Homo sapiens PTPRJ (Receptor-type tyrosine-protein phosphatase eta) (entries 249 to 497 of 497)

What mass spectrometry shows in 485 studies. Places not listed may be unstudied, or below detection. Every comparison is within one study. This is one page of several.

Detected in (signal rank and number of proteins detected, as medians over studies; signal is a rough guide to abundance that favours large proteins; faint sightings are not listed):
- U-87 MG cells  rank 5100 of 7400 (1 study)
- DLD-1 cells  rank 5700 of 9300 (2 studies, 5400 to 6100)
- fibroblasts  rank 5100 of 7300 (1 study)
- SW1463 cells  rank 5600 of 8600 (1 study)
- urothelial cells  rank 5200 of 7500 (1 study)
- iPSC-derived neuronal cells  rank 5300 of 7600 (1 study)
- Flp-In T-REx 293 cells  rank 5600 of 8300 (1 study)
- foreskin fibroblasts  rank 5800 of 9000 (1 study)
- cultured cancer cells  rank 5700 of 8300 (1 study)
- HEK293 cells  rank 5900 of 9000 (5 studies, 3800 to 6300)
- NCI-H660 cells  rank 6000 of 9500 (1 study)
- IMR-90 cells  rank 5600 of 8100 (1 study)
- U2OS cells  rank 6200 of 9300 (2 studies, 5900 to 6600)
- iPSC-derived dopaminergic neurons  rank 6100 of 8800 (1 study)
- lymphoma cell lines  rank 6200 of 9100 (1 study)
- iPSC-derived cardiomyocytes  rank 6900 of 11000 (1 study)

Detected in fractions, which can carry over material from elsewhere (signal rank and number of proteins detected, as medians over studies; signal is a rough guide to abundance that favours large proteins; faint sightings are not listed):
- monocytes, cell surface  rank 11 of 500 (1 study)
- CD14+ monocytes, cell surface  rank 18 of 500 (1 study)
- PANC-1 cells, cell surface  rank 31 of 1400 (1 study)
- THP-1 cells, cell surface  rank 29 of 540 (1 study)
- kidney organoids, cell surface  rank 39 of 350 (1 study)
- metastatic melanoma tissue, extracellular vesicles  rank 190 of 6000 (1 study)
- blood plasma, perchloric acid-soluble fraction  rank 68 of 660 (1 study)
- MIA PaCa-2 cells, cell surface  rank 98 of 1300 (1 study)
- SUP-B15 cells, cell surface  rank 130 of 2300 (1 study)
- A549 cells, early endosomes (Homo sapiens with Influenza A virus)  rank 250 of 7400 (1 study)
- platelets, extracellular vesicles  rank 84 of 810 (1 study)
- BV-173 cells, cell surface  rank 150 of 2500 (1 study)
- HF-TERT fibroblasts, cell surface (Homo sapiens with human cytomegalovirus)  rank 130 of 1700 (1 study)
- pancreatic stellate cells, cell surface  rank 130 of 1800 (1 study)
- urine, extracellular vesicles  rank 110 of 1100 (5 studies, 45 to 420)
- A549 cells, late endosomes (Homo sapiens with Influenza A virus)  rank 280 of 7200 (1 study)
- HFFF-TERT fibroblasts, cell surface  rank 140 of 1900 (2 studies, 130 to 160)
- SEM cells, cell surface  rank 180 of 2400 (1 study)
- plasma cells, cell surface  rank 230 of 3500 (1 study)
- B cells, cell surface  rank 78 of 380 (1 study)
- primary NK cells, extracellular vesicles  rank 180 of 1700 (1 study)
- MDA-MB-231 cells, perchloric acid-soluble fraction  rank 110 of 540 (1 study)
- EBV B lymphoblastoid cells, cell surface  rank 240 of 2700 (1 study)
- amniotic fluid, extracellular vesicles  rank 280 of 3400 (3 studies, 140 to 550)
- saliva, extracellular vesicles  rank 200 of 1100 (1 study)
- PLB-985 cells, extracellular vesicles  rank 250 of 1500 (1 study)
- blood plasma, depleted of abundant proteins  rank 210 of 1000 (10 studies, middle half 92 to 260)
- HaCaT cells, cell surface  rank 220 of 1100 (1 study)
- PANC-1 cells, culture medium  rank 250 of 1400 (2 studies, 190 to 310)
- SW480 cells, extracellular vesicles  rank 300 of 2000 (1 study)
- OVCAR-8 cells, cell surface  rank 240 of 1300 (1 study)
- PLB-985 cells, extracellular vesicles (Homo sapiens with Aspergillus fumigatus)  rank 260 of 1500 (1 study)
- RS4;11 cells, cell surface  rank 360 of 2600 (1 study)
- PANC-1 cells, extracellular vesicles  rank 350 of 2500 (1 study)
- seminal plasma, extracellular vesicles  rank 190 of 720 (1 study)
- blood plasma, extracellular vesicles  rank 250 of 1200 (4 studies, 190 to 310)
- monocyte-derived macrophages, cell surface  rank 220 of 890 (1 study)
- B-ALL cell lines, cell surface  rank 210 of 750 (1 study)
- hemodialysis filter membrane eluate, eluate  rank 240 of 1000 (1 study)
- blood serum, depleted of abundant proteins  rank 230 of 900 (4 studies, 76 to 320)
- glioma cells, extracellular vesicles  rank 250 of 980 (1 study)
- nasal epithelial cells, mucus  rank 520 of 4000 (1 study)
- SW480 cells, culture medium  rank 610 of 5100 (1 study)
- A549 cells, culture medium  rank 460 of 2900 (2 studies, 340 to 570)
- MOLM-14 cells, extracellular vesicles  rank 480 of 2800 (1 study)
- aortic valve, extracellular vesicles  rank 270 of 900 (1 study)
- platelets, secretome  rank 400 of 1900 (1 study)
- ARH-77 cells, cell surface  rank 500 of 2500 (1 study)
- cardiac progenitor cells, extracellular vesicles  rank 380 of 1300 (1 study)
- KOPN-8 cells, cell surface  rank 490 of 2100 (1 study)
- REH cells, cell surface  rank 510 of 2300 (1 study)
- bronchial epithelial cells, mucus  rank 670 of 4000 (1 study)
- T128 cells, cell surface  rank 660 of 2800 (1 study)
- Expi293F cells, extracellular vesicles  rank 760 of 2900 (1 study)
- glioblastoma cells, mitochondria-associated membranes  rank 1400 of 7500 (1 study)
- colorectal cancer cell lines, culture medium  rank 1100 of 4100 (1 study)
- LS1034 cells, culture medium  rank 1300 of 5700 (1 study)
- angular gyrus, sarkosyl-insoluble fraction  rank 2000 of 7500 (1 study)

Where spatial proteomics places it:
- plasma membrane  U2OS cells, THP-1 cells, A549 cells
- Golgi apparatus, including endosome and lysosome (UniProt gives cell membrane and cell projection)  HCC827 cells, MCF7 cells, NCI-H322 cells

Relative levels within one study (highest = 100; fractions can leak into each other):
- endometrium cancer cell lines 100, kidney cancer cell lines 97, prostate cancer cell lines 89, ovary cancer cell lines 79, down to soft tissue cancer cell lines 23
- BT-549 cells 100, HCC1937 cells 67, HCC70 cells 61, MCF7 cells 58, down to HCC1954 cells 42
- CAL-51 cells 100, BT-20 cells 99, HCC38 cells 96, HCC1419 cells 90, down to HCC1143 cells 55
- MDA-MB-231 cells 100, BT-549 cells 81, SUM185PE cells 61, HCC1937 cells 57, down to HCC1599 cells 42
- Kupffer cells 100, hepatic stellate cells 2
- SUP-B15 cells cell surface 100, SEM cells cell surface 84, BV-173 cells cell surface 78, EBV B lymphoblastoid cells cell surface 57, down to TOM-1 cells cell surface 2
- SKM-1 cells 100, THP-1 cells 64, OCI-AML2 cells 62, MOLM-13 cells 56, down to MM6 cells 7
- SH-4 cells 100, SK-MEL-3 cells 77, RPMI-7951 cells 55, G-361 cells 54, down to A375 cells 41
- TALL-104 cells 100, CCRF-HSB-2 cells 49, ALL-SIL cells 48, TMD5 cells 35, down to MOLT-14 cells 10
- SU.86.86 cells 100, COR-L24 cells 25, TT cells 6, KYSE-270 cells 2
- iPSC-derived endothelial cells 100, HUVEC 72, induced pluripotent stem cells 2
- fractions of trophectoderm stem cells: extracellular vesicles 100
- RPE1 cells 100, U2OS cells 38, HCT116 cells 23, HEK293T cells 21
- NCI-H1975 cells 100, NCI-H2030 cells 61, LPS141 cells 57, BLM cells 45, down to K562 cells 15
- colorectal cancer cell lines culture medium 100, lung cancer cell lines culture medium 60, cancer-associated fibroblasts culture medium 54, pancreatic cancer cell lines culture medium 36
- PANC-1 cells 100, SW1990 cells 65, Panc 10.05 cells 40, AsPC-1 cells 13, down to MIA PaCa-2 cells 1
- IGROV1 cells 100, ES-2 cells 87, NIH:OVCAR-3 cells 79, SK-OV-3 cells 65, down to KURAMOCHI cells 25
- fractions of DiFi cells: extracellular vesicles 100, heavy extracellular vesicles 14
- NOMO-1 cells 100, MOLM-16 cells 20, K562 cells 18

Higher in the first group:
- 22Rv1 prostate cancer cells vs benign RWPE-1 cells, both in MEM — human 22Rv1 prostate cancer cells vs human RWPE-1 benign prostate epithelial cells — quantified only in 22Rv1 (n=3)
- CR-1-31-B (10 nM, 36 h) vs DMSO — human A375 melanoma cells — 1.8× (n=4)
- RTCB knockout vs non-targeting control, both pre-treated with interferon alpha — human A549 lung adenocarcinoma cells pre-treated with interferon alpha — 2× (n=4)
- PRDX6 knockdown vs control siRNA — human A549 lung carcinoma cells — 2.3× (n=3)
- doxycycline-induced EWSR1-FLI1 knockdown vs untreated — human A673 Ewing sarcoma cells with doxycycline-inducible EWSR1-FLI1 shRNA — 1.5× (n=3)
- 4 months after COVID-19 vs acute phase — serum from human adults depleted of abundant proteins — 1.6× (n=16)
- tazemetostat vs DMSO, wild-type HIV-1 infection — human CD4+ T cells infected in vitro with wild-type HIV-1 — 1.5× (n=6)
- cortical organoids (IDMA medium) vs undifferentiated iPSCs — 10-week cortical organoids differentiated from human induced pluripotent stem cells vs human induced pluripotent stem cells (UCLiOO017-A-1 line) — 2× (n=3)
- STM METTL3 inhibitor vs DMSO — cultured human cells — 1.7× (n=4)
- 14 days of differentiation (PBS) vs undifferentiated — human neural stem cells differentiated in culture for 14 days vs human neural stem cells in culture — 2.5× (n=3)
- embryoid body differentiation vs undifferentiated stem cells — embryoid bodies differentiated from human H9 embryonic stem cells vs human H9 embryonic stem cells — 1.4× (n=3)
- chronic heat stress 39 °C for 4 days vs 37 °C, wild type — human HEK293T cells — 1.9× (n=3)
- chronic heat stress 39 °C for 4 days vs 37 °C, Hsp90α knockout — human HEK293T cells — 1.9× (n=3)
- sodium butyrate (0.5 mM, 5 days) vs undifferentiated — human HL-60 clone 15 cells — 1.5× (n=4)
- LYN knockout vs wild type — secreted proteins in serum-free conditioned medium of human HS-5 bone marrow stromal cells — quantified only in LYN KO (n=3)
- 10 mM FAC vs untreated — human Huh7 hepatoma cells — 1.7× (n=4)
- 10 mM FAC with copper vs untreated — human Huh7 hepatoma cells — 1.7× (n=4)
- induced hepatocytes vs iPSCs, both control — induced hepatocytes differentiated from human iPSCs in culture vs human induced pluripotent stem cells — 2.2× (n=5)
- iPSC-derived endothelial cells (day 21) vs undifferentiated iPSCs — human iPSC-derived endothelial cells vs human induced pluripotent stem cells — 42× (n=3)
- IFNγ plus LPS (48 h) vs untreated — macrophages differentiated from human induced pluripotent stem cells — 1.7× (n=3)
- IFNγ plus LPS vs IL-4 (48 h) — macrophages differentiated from human induced pluripotent stem cells — 1.5× (n=3)
- day 7 of differentiation vs day 0 iPSCs — human Ff-I01 iPSCs differentiated into hepatocyte-like cells in 2D culture — 1.7× (n=3)
- day 9 of differentiation vs day 0 iPSCs — human Ff-I01 iPSCs differentiated into hepatocyte-like cells in 2D culture — 1.7× (n=3)
- day 11 of differentiation vs day 0 iPSCs — human Ff-I01 iPSCs differentiated into hepatocyte-like cells in 2D culture — 2.1× (n=3)
- day 13 of differentiation vs day 0 iPSCs — human Ff-I01 iPSCs differentiated into hepatocyte-like cells in 2D culture — 3.6× (n=3); this study has 2 more such comparisons
- pitavastatin (24 h) vs DMSO, in BRAF-inhibitor resistant cells — human K029A melanoma cells — 2.2× (n=3)
- pitavastatin (24 h) vs DMSO, in LacZ-expressing cells — chronically BRAF-inhibitor adapted human K029A melanoma cells — 1.8× (n=3)
- 50 µM forskolin (24 h) vs ethanol solvent control — human KGN granulosa tumor cells — 2.6× (n=3)
- hepatocellular carcinoma tumor vs adjacent non-tumor tissue — liver tissue from patients with hepatocellular carcinoma — 1.8× (n=124)
- LNCaP prostate cancer cells vs benign RWPE-1 cells, both in MEM — human LNCaP prostate cancer cells vs human RWPE-1 benign prostate epithelial cells — quantified only in LNCaP (n=3)
- 10 nM R1881 vs ethanol vehicle — human LNCaP cells grown in charcoal-stripped serum medium — 1.6× (n=3)
- compound T (48 h) vs DMSO — human LNCaP cells — 1.6× (n=3)
- CL1-5 cell line vs CL1-0 cell line — membrane proteins from human lung adenocarcinoma cell lines — 5.3× (n=3)
- co-culture with neural progenitor cells vs spheroids alone — human MCF-7 breast cancer cells FACS-sorted from 3D spheroids — 1.7× (n=4)
- long-term estrogen-deprived (LTED) vs parental, both serum-starved and unstimulated — human MCF7 breast cancer cells — 2.5× (n=3)
- tamoxifen-resistant (TAMR) vs parental, both serum-starved and unstimulated — human MCF7 breast cancer cells — 3.8× (n=3)
- long-term estrogen-deprived (LTED) cells in their own estrogen-free medium vs parental cells in normal medium — human MCF7 breast cancer cells — 2.6× (n=3)
- tamoxifen-resistant (TAMR) cells with 4-hydroxytamoxifen vs parental cells in normal medium — human MCF7 breast cancer cells — 3.8× (n=3)
- long-term estrogen deprivation vs parental regular medium — human MCF7 breast cancer cells — 2.3× (n=3)
- PLXNB2 siRNA knockdown vs control siRNA, both as clusters — human MDA-MB-231 breast cancer cells — 1.5× (n=3)
- palbociclib (7 days) vs DMSO, in serum-containing medium — human MDA-MB-231 breast cancer cells — 2.1× (n=2)
- palbociclib (7 days) vs DMSO, serum-free medium for the last 24 h — human MDA-MB-231 breast cancer cells — 1.4× (n=3)
- MDA-MB-231 triple-negative breast cancer cells vs non-tumorigenic MCF-10A cells — human MDA-MB-231 breast cancer cells vs human MCF-10A breast epithelial cells — 3.3× (n=9)
- radioresistant vs parental (radiosensitive) — human MDA-MB-231 triple-negative breast cancer cells — 2.4× (n=3)
- EZH2 inhibitor vs DMSO — human OCI-Ly18 diffuse large B cell lymphoma cells — 2.2× (n=4)
- DOT1L inhibitor plus EZH2 inhibitor vs DMSO — human OCI-Ly18 diffuse large B cell lymphoma cells — 2.3× (n=4)
- wheldone (1 µM, 24 h) vs DMSO — human OVCAR3 ovarian cancer cells — 1.6× (n=3)
- RMC-7977 (168 h) vs DMSO — human PANC-1 pancreatic cancer cells — 1.8× (n=3)
- PC3 prostate cancer cells vs benign RWPE-1 cells, both in MEM — human PC3 prostate cancer cells vs human RWPE-1 benign prostate epithelial cells — quantified only in PC3 (n=3)
- IL-1β priming vs unprimed — conditioned medium of placenta-derived mesenchymal stromal cells from human donors — 1.8× (n=3)
- 12 h after enzymatic dissociation vs undissociated monolayer — human induced pluripotent stem cell-derived retinal pigment epithelium monolayers — 1.4× (n=3)
- 48 h after enzymatic dissociation vs undissociated monolayer — human induced pluripotent stem cell-derived retinal pigment epithelium monolayers — 1.7× (n=3)
- differentiation for 10 days vs undifferentiated, wild type — human SH-SY5Y neuroblastoma cells — 7.4× (n=3)
- periprosthetic joint infection vs non-infectious arthroplasty failure — sonicate fluid from arthroplasty components removed at revision surgery from people — 7.2× (n=24)
- SW620 vs SW480 cells — human SW620 colorectal adenocarcinoma cells vs human SW480 colorectal adenocarcinoma cells — 1.3× (n=3)
- 40 nM bis-HTE-dd-cGAMP for 18 h vs untreated — human THP-1 monocytic cells — 1.7× (n=4)
- prostratin vs untreated — human U1 promonocytic cells latently infected with HIV-1 — 1.4× (n=3)
- temozolomide for 6 days vs untreated — human U251 glioblastoma cells under continuous temozolomide treatment — 1.5× (n=5)
- CPSF6 knockdown vs non-silencing control, both at 39 °C — human U-2 OS osteosarcoma cells — quantified only in CPSF6 KD 39 °C (n=4)
- reconditioning with whole blood vs decellularized — tissue-engineered human veins — 3× (n=15)

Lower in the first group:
- actinomycin D + nutlin-3a vs untreated — human A549 lung carcinoma cells (lysate) — 5.4× (n=3)
- NS1 G184R vs NS1 G184 virus (F103/M106 background) — human A549 cells — 1.7× (n=6)
- adrenocortical tumour vs normal adrenal tissue — adrenal gland tissue from children — 1.6× (n=32)
- EBV infection (2 days) vs uninfected — primary B cells isolated from human peripheral blood and cultured — 2.1× (n=3)
- EBV infection (4 days) vs uninfected — primary B cells isolated from human peripheral blood and cultured — 3.8× (n=3)
- EBV infection (7 days) vs uninfected — primary B cells isolated from human peripheral blood and cultured — 4.2× (n=3)
- EBV infection (14 days) vs uninfected — primary B cells isolated from human peripheral blood and cultured — 5.1× (n=3)
- EBV infection (28 days) vs uninfected — primary B cells isolated from human peripheral blood and cultured — 6.4× (n=3)
- prevalent TB vs controls — serum extracellular vesicles from healthy adult volunteers in a TB risk study — 1.6× (n=16)
- prevalent tuberculosis vs controls — extracellular vesicles isolated from human serum — 1.6× (n=16)
- MG132 vs DMSO in cysteine-free medium — human HEK293T cells — 1.6× (n=4)
- MARCHF6 knockout vs non-targeting control — human HEK293T cells — 1.4× (n=3)
- NCGC-6782 (1 µM, 24 h) vs DMSO — human HT-1080 cells — 1.5× (n=4)
- replicative senescent vs proliferative, both ATP-supplemented — NP-40-insoluble fraction of human IMR90 lung fibroblasts — 1.6× (n=4)
- Inflachromene (5 days) vs untreated — proliferative early-passage human IMR90 lung fibroblasts — 1.9× (n=3)
- day 1 vs day 0 of neuronal differentiation — H9 human embryonic stem cells differentiating into induced neurons by NGN2 induction — 2.2× (n=2)
- day 2 vs day 0 of neuronal differentiation — H9 human embryonic stem cells differentiating into induced neurons by NGN2 induction — 2.2× (n=2)
- day 4 vs day 0 of neuronal differentiation — H9 human embryonic stem cells differentiating into induced neurons by NGN2 induction — 2.5× (n=2)
- day 6 vs day 0 of neuronal differentiation — H9 human embryonic stem cells differentiating into induced neurons by NGN2 induction — 2.5× (n=2); this study has 3 more such comparisons
- erdafitinib-resistant vs parental — human JMSU1 bladder cancer cells — 2.7× (n=3)
- chronic BRAF-inhibitor resistant vs parental, both DMSO-treated — human K029A melanoma cells — 1.6× (n=3)
- pitavastatin plus GGPP vs pitavastatin alone, in BRAF-inhibitor resistant cells — human K029A melanoma cells — 1.9× (n=3)
- M2 macrophages vs monocytes — monocyte-derived myeloid cells from healthy human blood donors vs monocytes from healthy human blood donors — 1.8× (n=3)
- stimulation (anti-CD3/CD28, IL-12, IL-18, 18 h) vs IL-2 only — IL-2 expanded human MAIT cells isolated from blood and cultured — 1.6× (n=4)
- STARD7 shRNA knockdown vs control shRNA — human MCF7 breast cancer cells — 1.5× (n=3)
- actinomycin D (18 h) vs untreated — human MDA-MB-231 breast cancer cells — 1.7× (n=5)
- Plasmax vs DMEM culture medium — human MDA-MB-231BR breast cancer cells — quantified only in DMEM (n=3)
- 100 nM crenolanib vs DMSO control — extracellular vesicles secreted by human MOLM-14 acute myeloid leukemia cells — 1.6× (n=3)
- 10 nM crenolanib plus 50 nM HPI-1 vs DMSO control — extracellular vesicles secreted by human MOLM-14 acute myeloid leukemia cells — 1.5× (n=3)
- interferon gamma (M1 polarisation) vs M-CSF-only control — surface proteins of human monocyte-derived macrophages differentiated in culture from CD14+ blood monocytes — 2× (n=2)
- CAF-induced MDSC vs immature dendritic cells — monocyte-derived myeloid cells from healthy human blood donors — 1.8× (n=3)
- PAR2 agonist AC 264613 (100 µM, 3 h) vs untreated — neutrophil extracellular traps released by human blood neutrophils — 6× (n=3)
- MEK inhibitor (72 h) vs DMSO — human high-grade serous ovarian cancer cells — quantified only in DMSO (n=3)
- 5 uM brequinar (7 days) vs DMSO — human PaTu-8902 pancreatic cancer cells — 1.7× (n=3)
- castration-resistant LNCaP-AI vs hormone-naive LNCaP tumours — orthotopic tumours from human LNCaP prostate cancer cells grown in the prostate of male nude mice — 3× (n=3)
- chronic vs acute stimulation at day 8 — in vitro stimulated primary human T cells — 3.5× (n=3)
- 10 µM L41 (72 h) vs untreated — human U251 glioblastoma cells — 1.5× (n=3)
- 32 °C vs 37 °C in CPSF6 knockdown cells — human U-2 OS osteosarcoma cells — 1.9× (n=4)
- CKD stage 3 vs healthy controls — urine of adult people — 3× (n=6)
- CKD stage 5 vs healthy controls — urine of adult people — 11× (n=6)
- CKD stage 5 vs CKD stage 1 — urine of adult people — 9.1× (n=9)
- recipients 4 weeks after transplantation vs donors before transplantation — urine of people in living kidney transplantation — 1.7× (n=23)
- recipients 1 year after transplantation vs donors before transplantation — urine of people in living kidney transplantation — 1.7× (n=4)

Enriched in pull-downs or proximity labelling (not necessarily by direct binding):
- mycBirA*-Rab11a vs mycBirA* alone — streptavidin pull-downs from human A2780 ovarian cancer cells expressing mycBirA* — quantified only in Rab11a (n=4)
- mycBirA*-Rab25 vs mycBirA* alone — streptavidin pull-downs from human A2780 ovarian cancer cells expressing mycBirA* — quantified only in Rab25 (n=4)
- wild-type KRAS PhastID pull-down vs no-bait control — PhastID proximity-labeling streptavidin pull-downs from human A549 cells — quantified only in KRAS WT bait (n=3)
- KRAS G12C PhastID pull-down vs no-bait control — PhastID proximity-labeling streptavidin pull-downs from human A549 cells — quantified only in KRAS G12C bait (n=3)
- KRAS G12D PhastID pull-down vs no-bait control — PhastID proximity-labeling streptavidin pull-downs from human A549 cells — quantified only in KRAS G12D bait (n=3)
- CD9-TurboID vs cytosolic TurboID, 30 min biotin — streptavidin pull-downs of biotinylated proteins from CD9-knockout human A549 lung epithelial cells — quantified only in CD9 uninfected 30 min (n=3)
- CD9-TurboID vs cytosolic TurboID, 240 min biotin — streptavidin pull-downs of biotinylated proteins from CD9-knockout human A549 lung epithelial cells — quantified only in CD9 uninfected 240 min (n=3)
- anti-PD-L1 proximity biotinylation pull-down vs IgG1 isotype control — streptavidin pull-downs of surface proximity-biotinylated proteins from human BLM melanoma cells — 4.2× (n=3)
- HA lysosome IP vs FLAG control IP, both mepazine-treated — lysosome immunoprecipitates (LysoIP, HA-tagged) from patient-derived glioblastoma stem-like cells vs FLAG-tag control immunoprecipitates from patient-derived glioblastoma stem-like cells — 3.6× (n=4)
- biotinylated glycoproteins vs non-biotinylated background, parental cells — culture medium of human 293T cells — quantified only in PAR secretome (n=4)
- biotinylated glycoproteins vs non-biotinylated background, parental cells — cell surface of human 293T cells — 160× (n=4)
- biotinylated glycoproteins vs non-biotinylated background, TECPR2 mutant cells — cell surface of human 293T cells — 330× (n=4)
- late endosome/lysosome APEX2 (LAMTOR1) vs cytosolic APEX2 (NES) — streptavidin pull-downs of APEX2-biotinylated proteins from human HEK293T cells — 2.7× (n=3)
- Flag-UBL3 pull-down vs Flag empty vector — anti-FLAG pull-downs from human MDA-MB-231 cells — 8.6× (n=3)
- Flag-UBL3 pull-down vs Flag-UBL3 C113/114A mutant pull-down — anti-FLAG pull-downs from human MDA-MB-231 cells — quantified only in Flag-UBL3 (n=3)
- TLR7 probe vs IgG control — streptavidin pull-downs of cell-surface proximity-labelled human MEL562 melanoma cells — 6.4× (n=3)
- galectin-9 IP vs isotype IgG IP — anti-galectin-9 immunoprecipitates from human monocyte-derived dendritic cells vs anti-IgG isotype control immunoprecipitates from human monocyte-derived dendritic cells — quantified only in Gal9 IP (n=3)
- TYK2-TurboID vs TurboID-GFP-NES, no IFN-α2 — streptavidin pull-downs of biotinylated proteins from human MRC-5/hTERT lung fibroblasts expressing TurboID fusions — quantified only in TYK2 0 min (n=3)
- Ac4GalNAz-labelled pull-down vs vehicle (DMSO) pull-down — streptavidin pull-downs of newly synthesized extracellular matrix proteins from human NCI-H358 lung carcinoma cell tumoroids — 4.5× (n=4)
- StcE E447D pull-down vs unenriched lysate — StcE E447D mucin pull-downs from human OVCAR-3 ovarian cancer cell lysate vs human OVCAR-3 ovarian cancer cell lysate — 22× (n=3)
- StcE E447D pull-down vs unenriched lysate — StcE E447D mucin pull-downs from human SK-BR-3 breast cancer cell lysate vs human SK-BR-3 breast cancer cell lysate — 530× (n=3)

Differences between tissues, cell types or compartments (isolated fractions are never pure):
- density fraction 4 (endo-lysosomal-enriched EVs) vs fraction 1 (plasma membrane-enriched EVs) — extracellular vesicles isolated by density gradient from postmortem brain tissue of individuals with Alzheimer's disease — 1.9× lower (n=8)
- CAF secretome vs colorectal cancer cell secretome — Homo sapiens culture medium — 2× lower (n=9)
- P1 subpopulation vs unfractionated bulk sEVs — Homo sapiens cardiac progenitor cells extracellular vesicles — 11× higher (n=4)
- P1 vs P2 subpopulation — small extracellular vesicles from human cardiac progenitor cell cultures, SEC-separated — 9.4× higher (n=4)
- membrane/organelle fraction vs cytosol, resting cells — Homo sapiens CD4+ T cells — 2.2× higher (n=3)
- heavy EVs vs small EVs — conditioned medium of human DiFi colorectal cancer cells grown in a 3D hollow-fiber bioreactor — 7.8× lower (n=4)
- non-vesicular fraction vs small EVs — conditioned medium of human DiFi colorectal cancer cells grown in a 3D hollow-fiber bioreactor — quantified only in Small EVs (n=4)
- HLE cells vs PH5CH hepatocytes — Homo sapiens — 3.3× higher (n=3)
- HUVECs vs iPSCs — Homo sapiens — 29× higher (n=3)
- KURAMOCHI vs OVSAHO cells — Homo sapiens — 2.3× lower (n=6)
- KURAMOCHI vs NIHOVCAR3 cells — Homo sapiens — 3.2× lower (n=6)
- KURAMOCHI vs CAOV3 cells — Homo sapiens — 1.9× lower (n=6)
- low-density vs normal-density neutrophils, both from G-CSF-treated donors — Homo sapiens — 4.4× lower (n=6)
- nucleus vs whole cell input — human neural stem cells — 1.5× higher (n=4)
- nucleus vs cytosol — human neural stem cells — 1.8× higher (n=4)
- islets vs exocrine tissue, non-pregnant — Homo sapiens — 2.1× higher (n=6)
- small extracellular vesicles vs cell lysate — human SW620 colorectal cancer cells — quantified only in SW620 sEV (n=3)
- large extracellular vesicles vs cell lysate — human SW620 colorectal cancer cells — quantified only in SW620 lEV (n=3)
- small membrane-bound remnants vs cell lysate — human SW620 colorectal cancer cells — quantified only in SW620 sMB-R (n=3)
- extracellular vesicles vs whole cell lysate — Homo sapiens trophectoderm stem cells — quantified only in EVs (n=6)

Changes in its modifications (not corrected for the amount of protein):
- S1009 phosphorylation (Q12913): CT45 siRNA vs control siRNA, untreated — human 59M ovarian cancer cells — 2.9× lower (n=4)
- S1009 phosphorylation (Q12913): CT45 siRNA vs control siRNA, carboplatin — human 59M ovarian cancer cells — 2.9× lower (n=4)
- S1009 phosphorylation (Q12913): 10% serum (10 min) vs untreated — human DLD-1 cells — 1.8× lower (n=4)
- S1009 phosphorylation (Q12913): DYRK1B-SFB overexpression (doxycycline, 36 h) vs DYRK1B control line — human RPE1 epithelial cells — 1.4× higher (n=2)
- S1011 phosphorylation (Q12913): HBSS starvation (1 h) vs fed DMEM — human A549 cells — 3.4× higher (n=6)
- S1011 phosphorylation (Q12913): 30 min anti-IgM stimulation vs unstimulated, both with DMSO solvent — human BL-2 Burkitt lymphoma cells — 2× higher (n=2)
- S1011 phosphorylation (Q12913): cisplatin for 24 h vs untreated, V5 control cells — human OVCAR5 ovarian cancer cells — 2.5× lower (n=4)
- S1011 phosphorylation (Q12913): vvDD-IL2 vaccinia virus infection vs mock — human PANC-1 pancreatic carcinoma cells — 1.6× lower (n=4)
- Y1071 phosphotyrosine (Q12913): CRP-XL (10 µg/ml, 5 min) vs resting — washed blood platelets from healthy adult volunteers — 1.4× lower (n=5)
- Y1311 phosphotyrosine (Q12913): CRP-XL (10 µg/ml, 5 min) vs resting — washed blood platelets from healthy adult volunteers — 2× lower (n=5)